Proteome of Escherichia coli lacking the RNA chaperone Hfq versus wild type after 24 h of nitrogen starvation [1-258 of 1034]

Hfq is an RNA-binding protein that helps many small regulatory RNAs pair with their mRNA targets. It is also needed for efficient translation of the stationary-phase sigma factor RpoS. Wild-type Escherichia coli K-12 MG1655 and an hfq deletion mutant were grown in glucose minimal medium with limiting ammonium and held nitrogen-starved for 24 hours before their whole-cell proteomes were compared.

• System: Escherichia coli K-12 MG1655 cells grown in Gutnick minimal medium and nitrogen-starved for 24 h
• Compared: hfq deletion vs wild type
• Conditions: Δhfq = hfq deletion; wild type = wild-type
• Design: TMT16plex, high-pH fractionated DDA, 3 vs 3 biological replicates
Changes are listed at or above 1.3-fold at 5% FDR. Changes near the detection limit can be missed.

Of 2156 proteins tested, 510 were higher and 524 lower in “Δhfq” than in “wild type”.

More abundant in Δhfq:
gene,protein,fold_change,q
glpD,Aerobic glycerol-3-phosphate dehydrogenase,19-fold,2e-07
gltP,Proton/glutamate-aspartate symporter,16-fold,1e-08
glpT,Glycerol-3-phosphate transporter,16-fold,5e-05
chiP,Chitoporin,14-fold,3e-05
cheW,Chemotaxis protein CheW,13-fold,6e-07
fliA,RNA polymerase sigma factor FliA,9.9-fold,8e-07
gdhA,NADP-specific glutamate dehydrogenase,8-fold,6e-05
ilvB,Acetolactate synthase isozyme 1 large subunit,7.7-fold,7e-07
glpK,Glycerol kinase,7.7-fold,7e-05
fliI,Flagellum-specific ATP synthase,7.5-fold,6e-08
ycgR,Flagellar brake protein YcgR,7.5-fold,1e-05
eptB,Kdo(2)-lipid A phosphoethanolamine 7''-transferase,7.4-fold,4e-06
tar,Methyl-accepting chemotaxis protein II,7.2-fold,2e-06
glpA,Anaerobic glycerol-3-phosphate dehydrogenase subunit A,7.2-fold,2e-07
ybdL,Methionine aminotransferase,6.9-fold,3e-07
chiQ,Uncharacterized lipoprotein ChiQ,6.6-fold,1e-05
tap,Methyl-accepting chemotaxis protein IV,6.5-fold,1e-07
tsr,Methyl-accepting chemotaxis protein I,6.1-fold,0.002
sbmA,Peptide antibiotic transporter SbmA,6.1-fold,8e-07
flgG,Flagellar basal-body rod protein FlgG,6-fold,8e-08
fliG,Flagellar motor switch protein FliG,6-fold,2e-07
fliF,Flagellar M-ring protein,5.8-fold,4e-06
yabI,Inner membrane protein YabI,5.7-fold,1e-07
fliM,Flagellar motor switch protein FliM,5.6-fold,4e-08
fliL,Flagellar protein FliL,5.5-fold,1e-07
yeaY,Uncharacterized lipoprotein YeaY,5.4-fold,1e-05
yfeX,Dye-decolorizing peroxidase YfeX,5.3-fold,8e-08
flgE,Flagellar hook protein FlgE,5.2-fold,8e-08
ykfB,Uncharacterized protein YkfB,5.2-fold,0.0001
fhuE,Hydroxamate siderophore receptor FhuE,5.2-fold,4e-07
yciT,Uncharacterized HTH-type transcriptional regulator YciT,5.1-fold,1e-05
fepA,Ferrienterobactin receptor,5.1-fold,3e-08
argF,Ornithine carbamoyltransferase subunit F,5-fold,0.0001
trg,Methyl-accepting chemotaxis protein III,4.9-fold,6e-08
fliO,Flagellar protein FliO,4.9-fold,9e-07
motB,Motility protein B,4.8-fold,1e-07
crfC,Clamp-binding protein CrfC,4.8-fold,3e-06
oppB,Oligopeptide transport system permease protein OppB,4.8-fold,2e-07
flgB,Flagellar basal body rod protein FlgB,4.7-fold,4e-08
mdtK,Multidrug resistance protein MdtK,4.7-fold,4e-07
gltJ,Glutamate/aspartate import permease protein GltJ,4.7-fold,4e-07
flgF,Flagellar basal-body rod protein FlgF,4.6-fold,3e-08
flhA,Flagellar biosynthesis protein FlhA,4.6-fold,3e-08
fliC,Flagellin,4.6-fold,1e-05
wza,Putative polysaccharide export protein Wza,4.6-fold,8e-08
flgI,Flagellar P-ring protein,4.6-fold,3e-07
hcxA,Hydroxycarboxylate dehydrogenase A,4.5-fold,4e-05
mutS,DNA mismatch repair protein MutS,4.5-fold,2e-08
oppD,Oligopeptide transport ATP-binding protein OppD,4.5-fold,6e-08
puuD,Gamma-glutamyl-gamma-aminobutyrate hydrolase PuuD,4.5-fold,3e-07
metF,"5,10-methylenetetrahydrofolate reductase",4.4-fold,4e-07
folE,GTP cyclohydrolase 1,4.3-fold,2e-06
fadM,Long-chain acyl-CoA thioesterase FadM,4.3-fold,1e-07
flgH,Flagellar L-ring protein,4.2-fold,2e-06
ugd,UDP-glucose 6-dehydrogenase,4-fold,1e-06
cheB,Protein-glutamate methylesterase/protein-glutamine glutaminase,3.9-fold,1e-07
hsdR,Type I restriction enzyme EcoKI endonuclease subunit,3.8-fold,1e-06
leuB,3-isopropylmalate dehydrogenase,3.7-fold,5e-05
lrhA,Probable HTH-type transcriptional regulator LrhA,3.7-fold,2e-05
cvrA,K(+)/H(+) antiporter NhaP2,3.6-fold,3e-07
nikA,Nickel-binding periplasmic protein,3.6-fold,0.0002
oppC,Oligopeptide transport system permease protein OppC,3.4-fold,0.0002
cheA,Chemotaxis protein CheA,3.4-fold,1e-07
fadD,Long-chain-fatty-acid--CoA ligase,3.4-fold,4e-08
kgtP,Alpha-ketoglutarate permease,3.3-fold,0.0007
speD,S-adenosylmethionine decarboxylase proenzyme,3.2-fold,2e-07
dctA,Aerobic C4-dicarboxylate transport protein,3.2-fold,3e-07
pdxY,Pyridoxal kinase PdxY,3.1-fold,4e-07
oppA,Periplasmic oligopeptide-binding protein OppA,3-fold,8e-06
gltL,Glutamate/aspartate import ATP-binding protein GltL,3-fold,6e-08
mglB,D-galactose/methyl-galactoside binding periplasmic protein MglB,3-fold,7e-05
hsdS,Type I restriction enzyme EcoKI specificity subunit,2.9-fold,5e-07
leuA,2-isopropylmalate synthase,2.9-fold,4e-07
metB,Cystathionine gamma-synthase,2.9-fold,1e-06
ycaO,Ribosomal protein S12 methylthiotransferase accessory factor YcaO,2.9-fold,3e-07
lysA,Diaminopimelate decarboxylase,2.9-fold,8e-07
yfgD,Uncharacterized protein YfgD,2.9-fold,1e-06
oppF,Oligopeptide transport ATP-binding protein OppF,2.9-fold,1e-07
thrP,Threonine/serine transporter ThrP,2.8-fold,1e-07
ygiM,Uncharacterized protein YgiM,2.8-fold,2e-07
ynfM,Inner membrane transport protein YnfM,2.8-fold,2e-07
metK,S-adenosylmethionine synthase,2.8-fold,0.003
metN,Methionine import ATP-binding protein MetN,2.8-fold,7e-08
pal,Peptidoglycan-associated lipoprotein,2.8-fold,5e-06
nanA,N-acetylneuraminate lyase,2.8-fold,6e-07
menI,"1,4-dihydroxy-2-naphthoyl-CoA hydrolase",2.7-fold,9e-07
araF,L-arabinose-binding periplasmic protein,2.7-fold,5e-07
emrA,Multidrug export protein EmrA,2.7-fold,7e-08
rutB,Ureidoacrylate amidohydrolase RutB,2.7-fold,3e-06
glpQ,"Glycerophosphodiester phosphodiesterase, periplasmic",2.7-fold,5e-07
grcA,Autonomous glycyl radical cofactor,2.7-fold,2e-06
borD,Prophage lipoprotein Bor homolog,2.6-fold,0.001
argG,Argininosuccinate synthase,2.6-fold,2e-06
hsdM,Type I restriction enzyme EcoKI methylase subunit,2.6-fold,9e-08
metAS,Homoserine O-succinyltransferase,2.5-fold,2e-06
sthA,Soluble pyridine nucleotide transhydrogenase,2.5-fold,4e-06
yhjJ,Protein YhjJ,2.5-fold,0.0004
cheY,Chemotaxis protein CheY,2.5-fold,2e-06
mukB,Chromosome partition protein MukB,2.5-fold,3e-07
ftnA,Bacterial non-heme ferritin,2.5-fold,7e-06
gltA,Citrate synthase,2.5-fold,3e-07
bioF,8-amino-7-oxononanoate synthase,2.5-fold,2e-06
cstA,Peptide transporter CstA,2.4-fold,1e-06
tatB,Sec-independent protein translocase protein TatB,2.4-fold,0.0004
metL,Bifunctional aspartokinase/homoserine dehydrogenase 2,2.4-fold,5e-07
tktA,Transketolase 1,2.4-fold,5e-06
degP,Periplasmic serine endoprotease DegP,2.4-fold,2e-06
ydhJ,Uncharacterized protein YdhJ,2.4-fold,7e-06
fkpA,FKBP-type peptidyl-prolyl cis-trans isomerase FkpA,2.4-fold,8e-07
plsB,Glycerol-3-phosphate acyltransferase,2.3-fold,1e-07
rfbC,"dTDP-4-dehydrorhamnose 3,5-epimerase",2.3-fold,9e-05
rpiB,Ribose-5-phosphate isomerase B,2.3-fold,3e-07
hmp,Flavohemoprotein,2.3-fold,9e-07
yhcN,Uncharacterized protein YhcN,2.3-fold,1e-06
trpGD,Bifunctional protein TrpGD,2.3-fold,5e-07
aceA,Isocitrate lyase,2.3-fold,8e-06
nfsB,Oxygen-insensitive NAD(P)H nitroreductase,2.3-fold,3e-06
secF,Protein translocase subunit SecF,2.3-fold,9e-07
metC,Cystathionine beta-lyase MetC,2.3-fold,4e-07
argH,Argininosuccinate lyase,2.3-fold,6e-07
yfdI,Uncharacterized protein YfdI,2.3-fold,1e-05
secD,Protein translocase subunit SecD,2.3-fold,2e-07
aroG,"Phospho-2-dehydro-3-deoxyheptonate aldolase, Phe-sensitive",2.3-fold,2e-06
rseB,Sigma-E factor regulatory protein RseB,2.3-fold,3e-06
mdh,Malate dehydrogenase,2.3-fold,0.0003
prpD,2-methylcitrate dehydratase,2.2-fold,2e-05
mukF,Chromosome partition protein MukF,2.2-fold,3e-07
hcxB,Hydroxycarboxylate dehydrogenase B,2.2-fold,2e-07
xylR,Xylose operon regulatory protein,2.2-fold,3e-07

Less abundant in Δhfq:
gene_name,description,fold_change,q
ybaA,Uncharacterized protein YbaA,24-fold,4e-07
hdeB,Acid stress chaperone HdeB,22-fold,3e-07
hfq,RNA-binding protein Hfq,20-fold,1e-08
slp,Outer membrane protein Slp,18-fold,6e-08
yjdN,Protein YjdN,11-fold,1e-08
ygiQ,UPF0313 protein YgiQ,8-fold,4e-08
glsA1,Glutaminase 1,8-fold,2e-08
mdtE,Multidrug resistance protein MdtE,7.8-fold,5e-07
yebV,Uncharacterized protein YebV,7.7-fold,1e-07
glpR,Glycerol-3-phosphate regulon repressor,7.2-fold,1e-08
treA,Periplasmic trehalase,6.9-fold,1e-08
yqjE,Inner membrane protein YqjE,6.8-fold,3e-08
yegS,Lipid kinase YegS,6.6-fold,3e-08
ycaC,Probable hydrolase YcaC,6.5-fold,8e-08
katE,Catalase HPII,6.4-fold,1e-08
osmY,Osmotically-inducible protein Y,6.4-fold,2e-08
hdeA,Acid stress chaperone HdeA,6.2-fold,1e-07
crl,Sigma factor-binding protein Crl,6.1-fold,3e-07
yddH,Uncharacterized protein YddH,6.1-fold,2e-08
pdeL,Cyclic di-GMP phosphodiesterase PdeL,6-fold,2e-08
elaB,Protein ElaB,6-fold,2e-07
ycaP,UPF0702 transmembrane protein YcaP,5.8-fold,3e-08
yhcO,Uncharacterized protein YhcO,5.8-fold,2e-08
fic,Probable protein adenylyltransferase Fic,5.7-fold,2e-08
ydiZ,Uncharacterized protein YdiZ,5.6-fold,2e-05
yghA,Uncharacterized oxidoreductase YghA,5.6-fold,3e-07
manZ,PTS system mannose-specific EIID component,5.6-fold,2e-08
psiF,Phosphate starvation-inducible protein PsiF,5.4-fold,1e-07
yhbO,Protein/nucleic acid deglycase 2,5.2-fold,2e-08
yahK,Aldehyde reductase YahK,5.2-fold,2e-08
ahr,Aldehyde reductase Ahr,5.1-fold,3e-08
yfcG,Disulfide-bond oxidoreductase YfcG,5-fold,1e-07
dosC,Diguanylate cyclase DosC,5-fold,1e-07
yahO,Uncharacterized protein YahO,4.9-fold,7e-08
bfr,Bacterioferritin,4.8-fold,5e-08
poxB,Pyruvate dehydrogenase [ubiquinone],4.8-fold,3e-08
ybeL,Uncharacterized protein YbeL,4.7-fold,2e-08
ggt,Glutathione hydrolase proenzyme,4.7-fold,3e-08
yhjG,AsmA family protein YhjG,4.7-fold,2e-08
yebF,Protein YebF,4.6-fold,2e-06
yohF,Uncharacterized oxidoreductase YohF,4.6-fold,2e-08
yqjK,Uncharacterized protein YqjK,4.6-fold,2e-08
aidB,Putative acyl-CoA dehydrogenase AidB,4.4-fold,6e-06
ygaM,Uncharacterized protein YgaM,4.3-fold,2e-08
yjbJ,UPF0337 protein YjbJ,4.3-fold,1e-07
sodC,Superoxide dismutase [Cu-Zn],4.1-fold,4e-08
ygiW,Protein YgiW,4-fold,2e-07
yehZ,Glycine betaine-binding protein YehZ,4-fold,6e-08
treF,Cytoplasmic trehalase,4-fold,6e-08
ydeI,Uncharacterized protein YdeI,3.9-fold,2e-07
agp,Glucose-1-phosphatase,3.9-fold,1e-07
deoC,Deoxyribose-phosphate aldolase,3.9-fold,3e-08
narY,Respiratory nitrate reductase 2 beta chain,3.8-fold,0.0001
yciF,Protein YciF,3.8-fold,1e-06
fbaB,Fructose-bisphosphate aldolase class 1,3.8-fold,3e-08
yccJ,Uncharacterized protein YccJ,3.7-fold,4e-07
mdtF,Multidrug resistance protein MdtF,3.7-fold,3e-06
ydcL,Uncharacterized lipoprotein YdcL,3.7-fold,1e-07
ynhG,"Probable L,D-transpeptidase YnhG",3.7-fold,9e-08
gatD,Galactitol 1-phosphate 5-dehydrogenase,3.7-fold,4e-08
msyB,Acidic protein MsyB,3.7-fold,3e-08
tam,Trans-aconitate 2-methyltransferase,3.7-fold,1e-06
yodD,Uncharacterized protein YodD,3.7-fold,2e-06
amyA,Cytoplasmic alpha-amylase,3.6-fold,4e-08
ydeJ,Protein YdeJ,3.5-fold,5e-08
yciG,Uncharacterized protein YciG,3.5-fold,2e-06
kbp,Potassium binding protein Kbp,3.5-fold,3e-07
narZ,Respiratory nitrate reductase 2 alpha chain,3.5-fold,6e-05
ybgA,Uncharacterized protein YbgA,3.5-fold,4e-08
yjgR,Uncharacterized protein YjgR,3.4-fold,4e-08
narG,Respiratory nitrate reductase 1 alpha chain,3.4-fold,9e-05
nhoA,Arylamine N-acetyltransferase,3.4-fold,2e-07
ydcK,Uncharacterized acetyltransferase YdcK,3.4-fold,4e-08
phrB,Deoxyribodipyrimidine photo-lyase,3.4-fold,4e-08
chaB,Putative cation transport regulator ChaB,3.4-fold,1e-07
yncG,Uncharacterized GST-like protein YncG,3.3-fold,2e-07
qorA,Quinone oxidoreductase 1,3.2-fold,5e-08
proW,Glycine betaine/proline betaine transport system permease protein ProW,3.2-fold,1e-05
pflB,Formate acetyltransferase 1,3.2-fold,4e-08
ydhF,Oxidoreductase YdhF,3.2-fold,7e-08
gadC,Glutamate/gamma-aminobutyrate antiporter,3.2-fold,2e-07
malK,Maltose/maltodextrin import ATP-binding protein MalK,3.1-fold,9e-08
adhP,"Alcohol dehydrogenase, propanol-preferring",3.1-fold,0.0002
yajO,1-deoxyxylulose-5-phosphate synthase YajO,3.1-fold,5e-08
yfdC,Inner membrane protein YfdC,3.1-fold,5e-08
osmC,Peroxiredoxin OsmC,3.1-fold,3e-07
narH,Respiratory nitrate reductase 1 beta chain,3-fold,6e-05
dgcJ,Probable diguanylate cyclase DgcJ,3-fold,3e-06
yqjD,Uncharacterized protein YqjD,3-fold,5e-08
rraB,Regulator of ribonuclease activity B,3-fold,8e-07
manX,PTS system mannose-specific EIIAB component,3-fold,6e-08
pdxI,Pyridoxine 4-dehydrogenase,3-fold,5e-07
hslR,Heat shock protein 15,3-fold,7e-08
pdeG,Probable cyclic di-GMP phosphodiesterase PdeG,3-fold,9e-08
deoB,Phosphopentomutase,2.9-fold,6e-08
ybjP,Uncharacterized lipoprotein YbjP,2.9-fold,4e-07
wrbA,NAD(P)H dehydrogenase (quinone),2.9-fold,6e-08
yhjD,Inner membrane protein YhjD,2.8-fold,1e-07
menB,"1,4-dihydroxy-2-naphthoyl-CoA synthase",2.8-fold,7e-08
yniA,Probable ketoamine kinase YniA,2.8-fold,8e-08
yjfP,Esterase YjfP,2.8-fold,7e-08
ugpC,sn-glycerol-3-phosphate import ATP-binding protein UgpC,2.8-fold,4e-07
talA,Transaldolase A,2.8-fold,7e-08
minC,Septum site-determining protein MinC,2.7-fold,9e-08
basR,Transcriptional regulatory protein BasR,2.7-fold,3e-07
ydcS,Bifunctional polyhydroxybutyrate synthase / ABC transporter periplasmic binding protein,2.7-fold,2e-06
yggE,Uncharacterized protein YggE,2.7-fold,8e-08
hflX,GTPase HflX,2.7-fold,8e-08
deoA,Thymidine phosphorylase,2.7-fold,8e-08
mscS,Small-conductance mechanosensitive channel,2.7-fold,2e-07
mcbR,HTH-type transcriptional regulator McbR,2.6-fold,3e-07
ygdI,Uncharacterized lipoprotein YgdI,2.6-fold,2e-05
idi,Isopentenyl-diphosphate Delta-isomerase,2.6-fold,3e-07
grxA,Glutaredoxin 1,2.6-fold,7e-07
minD,Septum site-determining protein MinD,2.6-fold,9e-08
yiiS,UPF0381 protein YiiS,2.6-fold,3e-07
malF,Maltose/maltodextrin transport system permease protein MalF,2.6-fold,2e-05
ymdB,O-acetyl-ADP-ribose deacetylase,2.5-fold,1e-07
yqjC,Protein YqjC,2.5-fold,3e-07
ldcC,Constitutive lysine decarboxylase,2.5-fold,1e-07
yqjG,Glutathionyl-hydroquinone reductase YqjG,2.5-fold,4e-07
pdeB,Probable cyclic di-GMP phosphodiesterase PdeB,2.5-fold,6e-07
grxB,Glutaredoxin 2,2.5-fold,2e-07
hflK,Modulator of FtsH protease HflK,2.5-fold,1e-07
ybiV,Sugar phosphatase YbiV,2.5-fold,1e-07
yhhA,Uncharacterized protein YhhA,2.5-fold,4e-07
tdh,L-threonine 3-dehydrogenase,2.5-fold,3e-07
def,Peptide deformylase,2.5-fold,1e-07
trkA,Trk system potassium uptake protein TrkA,2.5-fold,2e-07

Hfq itself is about 20-fold lower, as expected for the deletion. Many RpoS-dependent stress proteins are strongly reduced, including HdeA, HdeB, KatE, OsmY, OsmC, ElaB and the RpoS-assisting factor Crl. Flagellar and chemotaxis proteins (FliA, FliG, FliM, FlgE, Tar, Tsr, CheW) and the glycerol-3-phosphate regulon (GlpD, GlpT, GlpK, GlpA) are markedly raised.